## GIT2, GIT ArfGAP 2 in Bos taurus

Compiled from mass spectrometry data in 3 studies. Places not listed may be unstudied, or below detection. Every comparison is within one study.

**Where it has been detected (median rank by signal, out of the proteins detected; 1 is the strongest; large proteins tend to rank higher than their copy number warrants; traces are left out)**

myoblasts	no. 2600 of 4800 (1 study)
arcuate nucleus	no. 2900 of 4300 (1 study)
kidney	no. 3300 of 5200 (1 study)